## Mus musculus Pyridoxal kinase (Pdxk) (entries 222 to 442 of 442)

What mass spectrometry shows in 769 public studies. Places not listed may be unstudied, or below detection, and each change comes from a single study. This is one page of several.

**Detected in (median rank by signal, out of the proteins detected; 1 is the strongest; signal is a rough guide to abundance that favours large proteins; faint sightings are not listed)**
- naive CD4+ T cells	#1500 of 3100 (3 studies, 740 to 1600)
- primary myoblasts	#2100 of 6000 (1 study)
- muscle-tendon junction	#1600 of 3400 (1 study)
- spleen B cells	#2200 of 5900 (2 studies, 1800 to 2500)
- intestinal epithelial cells	#2400 of 7300 (1 study)
- pluripotent stem cells	#2400 of 7000 (1 study)
- AML12 cells	#1800 of 4100 (3 studies, 1300 to 2800)
- spermatogonia	#2400 of 7300 (1 study)
- cytotoxic T cells	#2300 of 6600 (5 studies, 1700 to 2600)
- CGR8 cells	#2200 of 6000 (1 study)
- natural killer cells	#1900 of 4600 (2 studies, 1700 to 2200)
- spermatocytes	#2400 of 7000 (1 study)
- pancreatic beta cells	#1500 of 2700 (2 studies, 310 to 2700)
- Th2 cells	#2500 of 7200 (2 studies, 2000 to 3000)
- neural stem cells	#1900 of 4000 (3 studies, 790 to 3300)
- cortical neurons (Mus musculus with West Nile virus)	#2100 of 4800 (1 study)
- T cells	#2300 of 6100 (3 studies, 1500 to 2600)
- glomerular endothelial cells	#1900 of 4000 (1 study)
- testis	#2200 of 5500 (8 studies, middle half 1900 to 2700)
- quadriceps muscle	#2000 of 4200 (2 studies, 1200 to 2800)
- muscle stem cells	#2300 of 5900 (2 studies, 1100 to 3500)
- MutuDC cells	#2400 of 6400 (1 study)
- B cells	#2400 of 6000 (3 studies, 1600 to 4000)
- CT26 cells	#1400 of 2100 (1 study)
- bone marrow neutrophils	#2000 of 4100 (2 studies, 1700 to 2200)
- spinal cord neural stem cells	#2200 of 5400 (1 study)
- primary hepatocytes	#2200 of 4900 (2 studies, 2100 to 2200)
- gastruloids	#2200 of 5000 (1 study)
- lens fiber cells	#1500 of 2300 (1 study)
- pancreatic ductal adenocarcinoma xenograft (Homo sapiens with Mus musculus)	#1700 of 2800 (1 study)
- small intestine epithelium	#2100 of 4200 (2 studies, 1900 to 2200)
- synovial fluid cells	#1800 of 3100 (1 study)
- diaphragm	#2500 of 6100 (1 study)
- lymph node fibroblastic reticular cells	#1700 of 2800 (1 study)
- forepaw	#1900 of 3500 (1 study)
- mini-oocytes	#2500 of 6000 (1 study)
- superior mesenteric artery	#1600 of 2400 (1 study)
- iKras PDAC cells	#2400 of 5100 (1 study)
- lymph node T cells	#2800 of 7000 (1 study)
- embryonic stem cells	#2500 of 5500 (18 studies, middle half 1600 to 3300)
- Ba/F3 cells	#2400 of 4900 (3 studies, 1400 to 2400)
- fibroblasts	#2700 of 6400 (2 studies, 1300 to 4000)
- liver-recruited macrophages	#2300 of 4600 (1 study)
- calvarial osteoblasts	#2400 of 4800 (1 study)
- embryonic fibroblasts	#2500 of 5300 (20 studies, middle half 2200 to 2700)
- skeletal muscle	#2100 of 3700 (10 studies, middle half 1500 to 2300)
- pancreatic epithelial cells	#2600 of 5400 (1 study)
- lung fibroblasts	#3000 of 7100 (1 study)
- gastrocnemius muscle	#2200 of 3800 (4 studies, 1000 to 2900)
- neural progenitor cells	#2500 of 4600 (2 studies, 1300 to 3700)
- naive CD8+ T cells	#2500 of 4700 (2 studies, 1500 to 3500)
- forearm bone	#2900 of 6400 (1 study)
- pelvis	#2900 of 6100 (1 study)
- femur	#2900 of 6200 (1 study)
- cardiac outflow tract	#2900 of 6200 (1 study)
- Hoxb8-derived neutrophils	#2400 of 3900 (1 study)
- calvaria	#2600 of 4600 (1 study)
- lens	#2100 of 3100 (2 studies, 2000 to 2200)
- pericytes	#2700 of 5000 (1 study)
- bone marrow pro/pre-B cells	#2500 of 4200 (1 study)
- E0771 cells	#3100 of 6000 (1 study)
- lineage-negative bone marrow cells	#2500 of 4000 (1 study)
- posterior presomitic mesoderm	#3400 of 7400 (1 study)
- late 2-cell embryo	#2900 of 5200 (2 studies, 2500 to 3400)
- activated splenocytes	#3000 of 5000 (1 study)
- ML-1 cells	#3500 of 7000 (1 study)
- liver sinusoidal endothelial cells	#3400 of 6500 (1 study)
- head	#3200 of 5800 (1 study)
- somites	#3800 of 7500 (1 study)
- embryo	#3300 of 5700 (1 study)
- MEF cells	#3200 of 5100 (1 study)
- anterior presomitic mesoderm	#3900 of 7500 (1 study)
- Th17 cells	#3000 of 4600 (2 studies, 2000 to 4000)
- colon epithelial cells	#3900 of 7300 (2 studies, 3400 to 4500)
- activated CD4+ T cells	#3200 of 4800 (1 study)
- round spermatids	#3900 of 7000 (1 study)
- MH22a cells	#3800 of 6300 (1 study)
- small cell lung cancer cells	#3600 of 5700 (1 study)
- embryo head	#5100 of 7400 (1 study)
- hepatoma cells	#5800 of 8600 (1 study)

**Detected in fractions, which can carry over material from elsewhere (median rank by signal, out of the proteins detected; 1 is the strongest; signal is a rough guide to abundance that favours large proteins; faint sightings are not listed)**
- brain microvessels, microvascular fragments	#64 of 9100 (1 study)
- cerebral cortex, cytosol	#140 of 8200 (1 study)
- hippocampus, cytosol	#170 of 7800 (1 study)
- bone marrow-derived macrophages, culture medium	#99 of 1200 (1 study)
- gonadal white adipocytes, culture medium	#240 of 6900 (1 study)
- cerebral cortex, synaptosomes	#350 of 8100 (1 study)
- hippocampus, soluble fraction	#160 of 1500 (1 study)
- mast cell intracellular traps, secretome	#93 of 440 (1 study)
- inferior colliculus, synaptosome-enriched P2 fraction	#310 of 4700 (1 study)
- mast cells, secretome	#92 of 340 (1 study)
- T-cell blasts, exosomes	#390 of 3500 (1 study)
- MIN6 cells, culture medium	#220 of 1100 (1 study)
- brain, extracellular vesicles	#310 of 2100 (3 studies, 230 to 720)
- T-cell blasts, T-cell immunological synaptosomes	#440 of 3300 (1 study)
- cortical cultures, culture medium (Mus musculus with Human alphaherpesvirus 1)	#380 of 2600 (1 study)
- hippocampus, synaptosomes	#540 of 5000 (3 studies, 510 to 660)
- mesothelial cells, cytosol	#520 of 4200 (1 study)
- synaptosomes	#420 of 2300 (2 studies, 380 to 460)
- liver, cytoplasm	#740 of 6600 (1 study)
- hippocampus, FACS-sorted mossy fiber synaptosomes	#450 of 2400 (1 study)
- cortical cultures, culture medium	#460 of 2500 (1 study)
- brain, synaptoneurosomes	#620 of 4300 (1 study)
- brain, synaptosomes	#410 of 1800 (1 study)
- MH-S cells, extracellular vesicles	#640 of 4300 (1 study)
- striatum, synaptosomes	#900 of 7800 (1 study)
- astrocytes, culture medium	#610 of 3400 (1 study)
- brain, membranes	#640 of 3400 (3 studies, 190 to 1200)
- striatum synaptosomes, synaptosomes	#570 of 2500 (1 study)
- bone marrow, cytoplasm	#980 of 7300 (1 study)
- brain, mitochondria	#560 of 2400 (3 studies, 510 to 560)
- cancer-associated fibroblasts, culture medium	#700 of 3400 (1 study)
- hippocampus, P2 membrane fraction	#650 of 2900 (1 study)
- striatum, synaptic membranes	#590 of 2400 (1 study)
- liver, membranes	#720 of 3500 (1 study)
- cortical neuron soma, soma	#940 of 5800 (1 study)
- cerebral cortex, synaptoneurosomes	#1200 of 8600 (1 study)
- frontal cortex, synaptosomes	#720 of 3000 (1 study)
- cortical neuron neurites, neurites	#890 of 4500 (1 study)
- primary hepatocytes, culture medium	#770 of 2900 (1 study)
- retina outer nuclear layer, outer nuclear layer	#820 of 3200 (1 study)
- brain and spinal cord, myelin	#1100 of 4400 (1 study)
- retina, membranes	#1100 of 4200 (1 study)
- heart left ventricle, soluble fraction	#1300 of 5500 (1 study)
- kidney, nuclear extract	#1800 of 7200 (1 study)

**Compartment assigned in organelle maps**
- cytoplasm	liver

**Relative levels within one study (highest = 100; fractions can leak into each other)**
- morula 100, blastocyst 68, 8-cell embryo 45, 4-cell embryo 30
- mesangial cells 100, podocytes 85, glomerular endothelial cells 37
- brain 100, kidney 50, liver 48
- morula 100, 8-cell embryo 61, blastocyst 50, 4-cell embryo 25, down to MII oocytes 3
- BV-2 cells 100, microglia 45, cultured microglia 30
- brain 100, liver 63, kidney 55
- brain 100, subcutaneous white adipose tissue 48, kidney 47, gonadal adipose tissue 47, down to spleen 7
- dorsal spinal cord 100, sciatic nerve 57, dorsal root ganglion 22, paw skin 11
- fractions of neural stem cells: cytosol 100, whole 46, nucleus 4
- tectum 100, striatum 87, septum 78, cerebellum 72, down to hippocampus 47

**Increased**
- mouse oocytes and preimplantation embryos; 4-cell embryo vs late 2-cell embryo: 2.3x (n=3)
- 8-cell embryos from C57BL/6J female x PWK/PhJ male mice vs 4-cell embryos from C57BL/6J female x PWK/PhJ male mice; 8-cell embryo vs 4-cell embryo: 10x (n=2)
- mouse oocytes and preimplantation embryos; 8-cell embryo vs 4-cell embryo: 2.4x (n=3)
- secreted proteins in concentrated culture supernatant of mouse 9091 pancreatic cancer cells; trametinib plus nintedanib (7 days) vs untreated: 1.7x (n=3)
- cytoplasmic fraction of bone marrow cells from INR leukemic mice co-cultured with bone marrow endothelial cells; Compound 27 Elovl1 inhibitor (5 days) vs vehicle: 1.5x (n=3)
- brain of C57BL/6J mice; 4 weeks vs 1 week of age: 3x (n=9)
- brown adipose tissue of mice; 12 weeks high-fat diet vs chow diet, in wild type: 1.5x (n=4)
- 46C mouse embryonic stem cells; 2i + LIF medium vs serum + LIF medium: 2.1x (n=2)
- medium conditioned for 24 h by gonadal white adipose tissue adipocytes from high-fat-diet-fed mice; medium from Atg7 knockout adipocytes vs medium from wild type adipocytes, both on high-fat diet: 1.5x (n=4)
- inguinal white adipose tissue of adult male C57BL/6J mice; high-fat diet-induced obesity vs chow-fed control: 1.8x (n=5)
- mini-gut organoids grown from mouse Lgr5+ intestinal stem cells in Matrigel; differentiated enterocyte-like state (Wnt inhibition with IWP-2) vs crypt-like state (Wnt stimulation with CHIR99021): 2.5x (n=3)
- mini-gut organoids grown in Matrigel from mouse Lgr5+ intestinal stem cells; differentiated (Wnt inhibition, IWP-2) vs crypt-like (Wnt stimulation, CHIR99021): 2.5x (n=3)
- kidney of C57BL/6J mice; 4 weeks vs 1 week of age: 2.2x (n=10)
- mouse kidney medullary (KM) cells; ethanol vs untreated, in Bbs4 knockout cells: quantified only in Bbs4 KO EtOH (n=3)
- mouse oocytes and preimplantation embryos; late 2-cell embryo vs late 1-cell embryo: 3.2x (n=3)
- liver of male C57BL/6 mice; NPLC0393 vs no NPLC0393, both with CCl4: 1.4x (n=3)
- quiescent primary lung fibroblasts from mice, grown to confluence in culture; 450 mOsm/l medium vs 350 mOsm/l control, both at 37 °C: 1.3x (n=2)
- cultured primary mouse mast cells; IgE, IL-4 and IL-33 vs untreated: 1.5x (n=4)
- matrix vesicles isolated from extracellular matrix of MC3T3-E1 mouse osteoblast cultures; day 21 vs day 7 of osteogenic differentiation: 1.7x (n=3)
- SILAC heavy-labelled mouse MIN6 insulinoma cells; lean-mouse adipocyte EVs (ultracentrifugation) vs vehicle: 1.6x (n=4)
- oocyte-like cells (mini-oocytes) induced in culture from mouse embryonic stem cells vs fully grown oocytes collected from ovaries of mice; 4F mini-oocytes (day 21) vs in vivo fully grown oocytes: 2.7x (n=3)
- oocyte-like cells (mini-oocytes) induced in culture from mouse embryonic stem cells vs fully grown oocytes collected from ovaries of mice; 8F mini-oocytes (day 21) vs in vivo fully grown oocytes: 2.5x (n=3)
- mouse oocytes and pre-implantation embryos, zona pellucida removed; morula vs 8-cell embryo: 2.2x (n=2)
- mouse oocytes and preimplantation embryos; morula vs 8-cell embryo: 1.6x (n=3)
- sciatic nerve of C57BL/6J mice; 14-week-old vs 4-week-old females: 1.6x (n=3)
- back skin of mice; old vs young: 1.3x (n=4)
- sorted male germ cells from mouse testis; early diplotene vs late pachytene spermatocytes: 3.3x (n=3)
- spleen of C57BL/6J mice; 4 weeks vs 1 week of age: 1.9x (n=10)
- testis of 11-month-old male mice; human aromatase overexpression (AROM+) vs wild type: 3.6x (n=3)

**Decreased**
- conditioned medium of lethally irradiated mouse 3T3-J2 fibroblast feeder cells; low-quality vs standard-quality feeder layer, medium at 6 h: 1.8x (n=3)
- primary B cells from mouse lymph nodes, activated in culture; LPS + IL-4 stimulation vs naive: 1.5x (n=3)
- B cells purified from lymph nodes of adult C57BL/6 mice; anti-CD40 + IL-4 (40 h) vs naive: 1.7x (n=3)
- B cells purified from lymph nodes of adult C57BL/6 mice; anti-IgM + anti-CD40 + IL-4 (40 h) vs naive: 1.6x (n=3)
- B cells purified from lymph nodes of adult C57BL/6 mice; anti-IgM + IL-4 (40 h) vs naive: 1.6x (n=3)
- cochleae of male BALB/c mice vs cochleae of adult male BALB/c mice; neonatal vs normal-hearing adult: 4x (n=3)
- mouse embryonic fibroblasts and early iPSC colonies during reprogramming with Yamanaka factors; CYLD-deficient vs wild-type, day 3 of reprogramming: 2.2x (n=3)
- mouse embryonic fibroblasts and early iPSC colonies during reprogramming with Yamanaka factors; CYLD-deficient vs wild-type, day 4 of reprogramming: 2.6x (n=3)
- immortalized mouse embryonic fibroblasts; Clpp knockout vs control, both with non-targeting siRNA: 1.9x (n=3)
- immortalized mouse embryonic fibroblasts; Clpp knockout plus Lonp1 knockdown vs control: 1.7x (n=3)
- mouse embryonic stem cells (E14TG2a) differentiated towards epiblast-like cells; 48 h of epiblast-like cell induction vs untreated: 1.8x (n=4)
- mouse embryonic stem cells (E14TG2a) differentiated towards epiblast-like cells; 72 h of epiblast-like cell induction vs untreated: 1.7x (n=4)
- mouse E14Tg2a embryonic stem cells; serum/LIF steady state vs 2iL ground state: 2.3x (n=3)
- mouse E14Tg2a embryonic stem cells; 2iL to serum/LIF for 3 days vs 2iL: 1.7x (n=3)
- mouse E14Tg2a embryonic stem cells; 2iL to serum/LIF for 7 days vs 2iL: 1.8x (n=3)
- mouse E14Tg2a embryonic stem cells; CHIR99021 only (PD0325901 withdrawn) for 3 days vs 2iL: 1.8x (n=3)
- mouse embryonic stem cell-derived gastruloids; 72 h vs 0 h: 1.5x (n=3)
- mouse embryonic stem cell-derived gastruloids; 96 h vs 0 h: 1.7x (n=3)
- mouse embryonic stem cell-derived gastruloids; 120 h vs 0 h: 1.7x (n=3)
- hippocampus of adult mice; type 2 diabetes (DMSO vehicle) vs healthy control: 1.5x (n=4)
- neutrophils differentiated from mouse Hoxb8 cells for 4 days vs mouse Hoxb8 cell-derived progenitors, before differentiation; day 4 neutrophils vs day 0 progenitors, control cells: 2.2x (n=3)
- intestinal epithelial cells isolated from the colon of mice; wild-type Citrobacter rodentium infection vs uninfected: 2.2x (n=2)
- Slc33a1 knockout KPK mouse lung cancer cells; Slc33a1 knockout with empty vector vs Slc33a1 cDNA add-back: 1.4x (n=3)
- liver of BALB/c nude mice; SEKI melanoma xenograft cachexia vs tumour-free controls, females: 1.5x (n=2)
- liver of BALB/c nude mice; SEKI melanoma xenograft cachexia vs tumour-free controls, males: 1.9x (n=2)
- liver of male C57BL/6 mice; CCl4 vs olive oil control: 1.7x (n=3)
- liver of mice; liver-specific Lonp1 knockout vs wild type: 1.6x (n=3)
- lung tissue of mice; bleomycin-induced fibrosis at day 28 vs healthy day 0: 1.5x (n=4)
- mouse embryonic fibroblast (MEF) cells; osmotic stress (sucrose 450 mosm/L, 24 h) vs control medium, both mock transfected: 1.6x (n=5)
- mouse embryonic fibroblast (MEF) cells; osmotic stress (sucrose 450 mosm/L, 24 h) vs control medium, both Bpgm knockdown: 1.7x (n=5)
- purified monocytic myeloid-derived suppressor cells differentiated ex vivo from bone marrow of C57BL/6 mice vs ex vivo differentiated bone marrow-derived myeloid cells of C57BL/6 mice cultured in B16F0-MCSF conditioned medium; monocytic MDSC vs TAM: 2.5x (n=3)
- sorted male germ cells from mouse testis; zygotene vs leptotene spermatocytes: 1.7x (n=3)
- murine T cells; hypoxia vs normoxia, wild type: 1.5x (n=4)

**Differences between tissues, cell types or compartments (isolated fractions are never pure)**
- Mus musculus brain; pericentric heterochromatin vs whole nuclei, brain: quantified only in brain nuclei (n=3)
- Mus musculus; brain capillary fraction vs whole brain lysate: 4.3x lower (n=4)
- Mus musculus; GFP-positive interneurons vs GFP-negative cells, both sham: 2x higher (n=6)
- Mus musculus; cTECs vs mTECs: 1.4x higher (n=3)
- Mus musculus; dorsal spinal cord vs dorsal root ganglia: 4.6x higher (n=6)
- Mus musculus; kidney vs brain: 2x lower (n=2)
- Mus musculus; kidney vs brain: 1.9x lower (n=2)
- Mus musculus nuclear extract; kidney vs liver, ZT4: 1.9x higher (n=3)
- Mus musculus nuclear extract; kidney vs liver, ZT7: 1.8x higher (n=3)
- Mus musculus nuclear extract; kidney vs liver, ZT10: 4x higher (n=3)
- hepatocytes sorted by CD73 and E-cadherin from mouse liver; lobule layer 8 vs lobule layer 1: 1.8x lower (n=5)
- Mus musculus; liver vs brain: 2.1x lower (n=2)
- Mus musculus; liver vs brain: 1.6x lower (n=2)
- Mus musculus membranes; lung vs liver: quantified only in Liver untreated (n=3)
- Mus musculus nuclear extract; lung vs liver, ZT10: 2.6x lower (n=3)
- Mus musculus; mesangial cells vs endothelial cells: 2.8x higher (n=5)
- mouse neural stem cells; nucleus vs whole cell input: 9x lower (n=4)
- mouse neural stem cells; nucleus vs cytosol: 18x lower (n=4)
- Mus musculus; sorted mast cells vs total peritoneal exudate cells: 12x higher (n=6)
- Mus musculus; podocytes vs endothelial cells: 2.1x higher (n=5)
- Mus musculus; outer nuclear layer vs photoreceptor segments, in control mice: 2.3x higher (n=6)
- Mus musculus; epithelial cell-enriched fraction vs whole jejunum tissue: 1.5x lower (n=9)
- Mus musculus T-cell blasts; exosomes vs parental cell lysate: 830x lower (n=3)
- Mus musculus T-cell blasts; TIS vs parental cell lysate: 130x lower (n=3)